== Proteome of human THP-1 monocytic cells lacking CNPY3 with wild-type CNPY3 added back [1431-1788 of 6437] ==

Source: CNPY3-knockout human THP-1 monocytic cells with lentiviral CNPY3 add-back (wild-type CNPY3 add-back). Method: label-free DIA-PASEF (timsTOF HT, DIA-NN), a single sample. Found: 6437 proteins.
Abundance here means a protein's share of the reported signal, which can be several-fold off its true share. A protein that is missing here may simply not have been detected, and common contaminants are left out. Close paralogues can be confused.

1431. DPYSL2  120 ppm
1432. PMPCB  120 ppm
1433. CST3  120 ppm
1434. ANXA7  120 ppm
1435. LAT2  120 ppm
1436. MESD  120 ppm
1437. AP1M1  120 ppm
1438. PIN1  120 ppm
1439. TRA2A  120 ppm
1440. TRAPPC3  120 ppm
1441. ADAM10  120 ppm
1442. SRGN  120 ppm
1443. OTUB1  120 ppm
1444. TNPO3  120 ppm
1445. MRPS23  120 ppm
1446. WDR82  120 ppm
1447. PRKAB1  120 ppm
1448. COASY  120 ppm
1449. GGH  120 ppm
1450. TIMM44  120 ppm
1451. AFG3L2  120 ppm
1452. UGDH  120 ppm
1453. AK1  120 ppm
1454. RFC4  120 ppm
1455. CPSF3  120 ppm
1456. SLC35A4  120 ppm
1457. ATP1B3  120 ppm
1458. HLA-B  120 ppm
1459. HDAC1  120 ppm
1460. DNAJC3  120 ppm
1461. IMP3  120 ppm
1462. GOT1  120 ppm
1463. ABHD14B  120 ppm
1464. DYNLL1  120 ppm
1465. MAPK1  120 ppm
1466. SBDS  120 ppm
1467. PPID  120 ppm
1468. PAF1  120 ppm
1469. TAP2  120 ppm
1470. ARHGAP45  120 ppm
1471. PDE12  120 ppm
1472. RB1  120 ppm
1473. UTP18  120 ppm
1474. SNRPB2  120 ppm
1475. GHITM  120 ppm
1476. CTTN  120 ppm
1477. LIG3  120 ppm
1478. ELF1  120 ppm
1479. MRPS7  120 ppm
1480. SAP30BP  120 ppm
1481. SMARCD2  120 ppm
1482. SMARCA4  120 ppm
1483. XPOT  120 ppm
1484. CPSF7  120 ppm
1485. RAE1  120 ppm
1486. HM13  120 ppm
1487. TUBG1  120 ppm
1488. NDUFA7  120 ppm
1489. PTPA  120 ppm
1490. CARS1  120 ppm
1491. PRPF3  120 ppm
1492. CBS  120 ppm
1493. MRPL37  120 ppm
1494. SRP54  120 ppm
1495. CNOT1  120 ppm
1496. PWP2  120 ppm
1497. SMC4  120 ppm
1498. PLPBP  120 ppm
1499. MFSD10  120 ppm
1500. STAU2  120 ppm
1501. ARHGAP17  110 ppm
1502. BCCIP  110 ppm
1503. SLC16A3  110 ppm
1504. PTPRC  110 ppm
1505. SUCLA2  110 ppm
1506. CSTF3  110 ppm
1507. TXNDC9  110 ppm
1508. EIF2B5  110 ppm
1509. MDN1  110 ppm
1510. HVCN1  110 ppm
1511. PRKAA1  110 ppm
1512. ERLIN1  110 ppm
1513. IDH3B  110 ppm
1514. SUPT6H  110 ppm
1515. SORD  110 ppm
1516. SAFB2  110 ppm
1517. OSBP  110 ppm
1518. NUMA1  110 ppm
1519. SUPT5H  110 ppm
1520. LACTB2  110 ppm
1521. PDCD6  110 ppm
1522. PDS5A  110 ppm
1523. WDR18  110 ppm
1524. SYK  110 ppm
1525. EXOSC6  110 ppm
1526. CHMP2A  110 ppm
1527. IMPDH1  110 ppm
1528. SNRPD1  110 ppm
1529. RAB8B  110 ppm
1530. DNPEP  110 ppm
1531. POLR2E  110 ppm
1532. DDX50  110 ppm
1533. MARCKS  110 ppm
1534. PUS1  110 ppm
1535. BST2  110 ppm
1536. TENT2  110 ppm
1537. TIMM10  110 ppm
1538. NUP214  110 ppm
1539. FKBP2  110 ppm
1540. AK4  110 ppm
1541. HEXB  110 ppm
1542. NUCKS1  110 ppm
1543. CASP1  110 ppm
1544. ACOT2/ACOT1  110 ppm
1545. TAOK3  110 ppm
1546. COPS3  110 ppm
1547. RNASEH2A  110 ppm
1548. DYNC1LI1  110 ppm
1549. NUP98  110 ppm
1550. PITPNB  110 ppm
1551. SYPL1  110 ppm
1552. SCAMP3  110 ppm
1553. BTK  110 ppm
1554. NOMO1/NOMO2  110 ppm
1555. NAMPT  110 ppm
1556. TYMS  110 ppm
1557. DENR  110 ppm
1558. RTF1  110 ppm
1559. NDUFA6  110 ppm
1560. HMGN5  110 ppm
1561. ADRM1  110 ppm
1562. SLC25A4/SLC25A6  110 ppm
1563. LYAR  110 ppm
1564. BAG6  110 ppm
1565. CBR1  110 ppm
1566. CIRBP  110 ppm
1567. CHORDC1  110 ppm
1568. NDUFA5  110 ppm
1569. GAPVD1  110 ppm
1570. PLAA  110 ppm
1571. COPG2  110 ppm
1572. ZPR1  110 ppm
1573. XAB2  110 ppm
1574. COX7B  110 ppm
1575. NCAPH  110 ppm
1576. ARF6  110 ppm
1577. MRPL38  110 ppm
1578. SERPINB8  110 ppm
1579. LSM7  110 ppm
1580. SOD2  110 ppm
1581. VPS4B  110 ppm
1582. GTSE1  110 ppm
1583. ZC3HAV1  110 ppm
1584. DRG2  110 ppm
1585. ESYT2  110 ppm
1586. HUWE1  110 ppm
1587. ZCCHC8  110 ppm
1588. CAB39L/CAB39  110 ppm
1589. DDRGK1  110 ppm
1590. ACSL3  110 ppm
1591. TES  110 ppm
1592. NUP43  110 ppm
1593. TMX3  110 ppm
1594. RO60  110 ppm
1595. ALCAM  110 ppm
1596. LRRC40  110 ppm
1597. BYSL  110 ppm
1598. BABAM2  110 ppm
1599. TMEM30A  110 ppm
1600. RPAP3  110 ppm
1601. EXOC6  110 ppm
1602. UROD  110 ppm
1603. ABCD3  110 ppm
1604. BUD13  100 ppm
1605. GTF2F2  100 ppm
1606. PPIP5K2  100 ppm
1607. SUCLG2  100 ppm
1608. RANBP2  100 ppm
1609. USP39  100 ppm
1610. CDK11B/CDK11A  100 ppm
1611. PPP6R1  100 ppm
1612. SCO1  100 ppm
1613. MRPL17  100 ppm
1614. GSTM1  100 ppm
1615. NDUFB9  100 ppm
1616. NRDC  100 ppm
1617. NLE1  100 ppm
1618. NAE1  100 ppm
1619. SEC13  100 ppm
1620. MRPL16  100 ppm
1621. MYO18A  100 ppm
1622. DCTN2  100 ppm
1623. GNB2  100 ppm
1624. TRIP13  100 ppm
1625. GRN  100 ppm
1626. UBLCP1  100 ppm
1627. RPIA  100 ppm
1628. TM9SF4  100 ppm
1629. BCKDHA  100 ppm
1630. MTX1  100 ppm
1631. HSP90AB2P  100 ppm
1632. MYEF2  100 ppm
1633. PSMD5  100 ppm
1634. THOC3  100 ppm
1635. PPP2R5D  100 ppm
1636. SCARB1  100 ppm
1637. CHERP  100 ppm
1638. HEATR1  100 ppm
1639. SLC25A13  100 ppm
1640. DNAJB11  100 ppm
1641. COPS8  100 ppm
1642. NLN  100 ppm
1643. IST1  100 ppm
1644. NIT2  100 ppm
1645. ACTR1B/ACTR1A  100 ppm
1646. SEPTIN11  100 ppm
1647. AASDHPPT  100 ppm
1648. SLC25A10  100 ppm
1649. WDR3  100 ppm
1650. NCOA5  100 ppm
1651. TK1  100 ppm
1652. ATL3  100 ppm
1653. CPOX  100 ppm
1654. SRPK1  100 ppm
1655. FAM136A  100 ppm
1656. ARSB  100 ppm
1657. NAPRT  100 ppm
1658. MRPL9  100 ppm
1659. GPD2  100 ppm
1660. STK26  100 ppm
1661. GSS  100 ppm
1662. PPP5C  100 ppm
1663. TST  100 ppm
1664. MRPL50  100 ppm
1665. STK4  100 ppm
1666. VPS25  100 ppm
1667. FKBP8  100 ppm
1668. PHIP  100 ppm
1669. MRPS16  100 ppm
1670. YBX3  100 ppm
1671. OGA  100 ppm
1672. ACADVL  100 ppm
1673. UBE2G2  100 ppm
1674. STING1  100 ppm
1675. DDX56  100 ppm
1676. RNMT  100 ppm
1677. WAS  100 ppm
1678. HDAC2  100 ppm
1679. ARL2  100 ppm
1680. RRP15  100 ppm
1681. THOP1  100 ppm
1682. WIPF1  100 ppm
1683. HSPA14  100 ppm
1684. DNAJC9  100 ppm
1685. SQSTM1  100 ppm
1686. ATP6V1H  100 ppm
1687. GALM  99 ppm
1688. VPS29  99 ppm
1689. CLINT1  99 ppm
1690. PIP4K2A  99 ppm
1691. CDC123  99 ppm
1692. RRP1B  99 ppm
1693. C11orf98  99 ppm
1694. PDIA5  99 ppm
1695. ARID2  99 ppm
1696. TRIP12  99 ppm
1697. CENPC  99 ppm
1698. CD2AP  99 ppm
1699. NCAPD2  98 ppm
1700. HGS  98 ppm
1701. FAM50A  98 ppm
1702. PIH1D1  98 ppm
1703. F11R  98 ppm
1704. BTF3  98 ppm
1705. NTPCR  98 ppm
1706. SMNDC1  98 ppm
1707. PSMD9  98 ppm
1708. MRPS22  98 ppm
1709. MRPS15  98 ppm
1710. ENOPH1  98 ppm
1711. METTL1  98 ppm
1712. DOCK8  98 ppm
1713. NCBP1  98 ppm
1714. NOP14  97 ppm
1715. GPS1  97 ppm
1716. ACOT8  97 ppm
1717. FAM107B  97 ppm
1718. YLPM1  97 ppm
1719. HDDC2  97 ppm
1720. RBPJ  97 ppm
1721. POLDIP3  97 ppm
1722. RFC2  97 ppm
1723. CYBC1  97 ppm
1724. MRPL13  97 ppm
1725. EHD1  97 ppm
1726. LSM12  97 ppm
1727. CHAMP1  96 ppm
1728. SULT1A1  96 ppm
1729. DEF6  96 ppm
1730. HEATR3  96 ppm
1731. EMC1  96 ppm
1732. SMAP  96 ppm
1733. HEBP2  96 ppm
1734. PRXL2A  96 ppm
1735. EMD  96 ppm
1736. BID  96 ppm
1737. RMDN3  95 ppm
1738. THOC6  95 ppm
1739. NIFK  95 ppm
1740. OSBPL8  95 ppm
1741. RLF  95 ppm
1742. PPP2R2A  95 ppm
1743. VPS36  95 ppm
1744. LARS2  95 ppm
1745. NRAS  95 ppm
1746. RAP1GDS1  95 ppm
1747. EXOSC9  95 ppm
1748. HNMT  94 ppm
1749. GFUS  94 ppm
1750. PSMB9  94 ppm
1751. DPYD  94 ppm
1752. RUFY1  94 ppm
1753. PTCD3  94 ppm
1754. IKZF1  94 ppm
1755. ADNP  94 ppm
1756. NUFIP2  94 ppm
1757. DNTTIP2  94 ppm
1758. DUSP3  94 ppm
1759. JPT2  93 ppm
1760. ERMP1  93 ppm
1761. SPI1  93 ppm
1762. ACSF2  93 ppm
1763. MRPL1  93 ppm
1764. MRPL54  93 ppm
1765. OSGEP  93 ppm
1766. PHF6  93 ppm
1767. TIMMDC1  93 ppm
1768. POLR2B  93 ppm
1769. DNMT1  93 ppm
1770. KCNAB2  92 ppm
1771. ARF5  92 ppm
1772. COPS2  92 ppm
1773. GNPDA1  92 ppm
1774. PACSIN2  92 ppm
1775. NDUFAF3  92 ppm
1776. IRF8  92 ppm
1777. PHF5A  92 ppm
1778. DERPC  92 ppm
1779. AUP1  92 ppm
1780. PRRC2C  92 ppm
1781. RRP1  92 ppm
1782. NCF1B/NCF1  92 ppm
1783. SDF2L1  92 ppm
1784. EIF2B3  92 ppm
1785. DERA  91 ppm
1786. CUL2  91 ppm
1787. MAD2L1  91 ppm
1788. CTBP1  91 ppm